# B3GALNT1, UDP-GalNAc:beta-1,3-N-acetylgalactosaminyltransferase 1 in Homo sapiens

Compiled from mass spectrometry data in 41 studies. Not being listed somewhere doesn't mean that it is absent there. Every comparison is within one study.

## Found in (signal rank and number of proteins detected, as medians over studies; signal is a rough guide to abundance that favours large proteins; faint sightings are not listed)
- cerebrospinal fluid  #620 of 1100 (10 studies, middle half 530 to 710)
- aqueous humor  #630 of 1100 (3 studies, 480 to 680)
- iPSC-derived neurons  #4600 of 7500 (2 studies, 3900 to 5400)
- MCF7 cells  #4700 of 7600 (3 studies, 3300 to 5600)
- COR-L24 cells  #5200 of 8500 (1 study)
- SU.86.86 cells  #5100 of 7900 (1 study)
- PANC-1 cells  #5300 of 8400 (1 study)
- PC-3 cells  #5100 of 7500 (3 studies, 4800 to 5400)
- KYSE-270 cells  #5400 of 8300 (1 study)
- TT cells  #5600 of 8100 (1 study)
- NCI-H660 cells  #6400 of 9500 (1 study)
- iPSC-derived macrophages  #6300 of 9100 (1 study)

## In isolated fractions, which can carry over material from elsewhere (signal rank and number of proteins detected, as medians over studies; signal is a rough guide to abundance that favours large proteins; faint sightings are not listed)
- neuroblastoma xenograft, plasma membrane  #1000 of 4500 (1 study)

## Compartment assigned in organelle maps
- Golgi apparatus  iNeurons

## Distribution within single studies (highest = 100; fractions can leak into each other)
- MCF7 cells 100, T47D cells 72, HCC1419 cells 62, HCC38 cells 45, down to BT-20 cells 30
- MDA-MB-453 cells 100, HCC2157 cells 65, HCC1599 cells 55, MDA-MB-231 cells 53, down to HCC1937 cells 50
- MCF7 cells 100, NCI-H1975 cells 18, LPS141 cells 8, SK-MEL-147 cells 7
- NCI-H1437 cells culture medium 100, NCI-H1975 cells culture medium 82, NCI-H23 cells culture medium 29
- NOMO-1 cells 100, MOLM-16 cells 23

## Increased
- CB039 (24 h) vs DMSO [human HCT-116 colon cancer cells]: 2x (n=4)
- hydrogen peroxide (2 h, lysed 24 h later) vs untreated [proliferative early-passage human IMR90 lung fibroblasts]: 1.6x (n=3)
- day 7 of neuronal induction vs undifferentiated iPSCs [human iPSC-derived cells carrying doxycycline-inducible NGN2, cultured feeder-free]: 3.9x (n=3)
- day 14 of neuronal induction vs undifferentiated iPSCs [human iPSC-derived cells carrying doxycycline-inducible NGN2, cultured feeder-free]: 5.1x (n=3)
- day 60 vs day 5 of maturation, cTnC D65A mutant [human iPSC-derived cardiomyocytes]: quantified only in D65A day 60 flat (n=3)
- long-term estrogen-deprived (LTED) cells in their own estrogen-free medium vs parental cells in normal medium [human MCF7 breast cancer cells]: 1.7x (n=3)
- long-term estrogen deprivation vs parental regular medium [human MCF7 breast cancer cells]: 1.7x (n=3)
- 500 nM brequinar (7 days) vs DMSO [human PaTu-8902 pancreatic cancer cells]: 1.3x (n=3)
- PC3 prostate cancer cells vs benign RWPE-1 cells, both in MEM [human PC3 prostate cancer cells vs human RWPE-1 benign prostate epithelial cells]: quantified only in PC3 (n=3)
- differentiation for 10 days vs undifferentiated, wild type [human SH-SY5Y neuroblastoma cells]: 1.6x (n=3)
- temozolomide for 21 days vs untreated [human U251 glioblastoma cells under continuous temozolomide treatment]: 1.7x (n=5)

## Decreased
- CHIR99021 vs untreated [concentrated conditioned medium of human bone marrow-derived multipotent stromal cells cultured in serum-free medium]: 2.8x (n=4)
- Inflachromene (5 days) vs untreated [proliferative early-passage human IMR90 lung fibroblasts]: 2.9x (n=3)
- co-culture with neural progenitor cells vs spheroids alone [human MCF-7 breast cancer cells FACS-sorted from 3D spheroids]: 1.5x (n=4)
- tamoxifen-resistant (TAMR) vs parental, both serum-starved and unstimulated [human MCF7 breast cancer cells]: 2.6x (n=3)
- palbociclib (7 days) vs DMSO [serum-free culture medium of human MDA-MB-231 breast cancer cells]: 1.6x (n=3)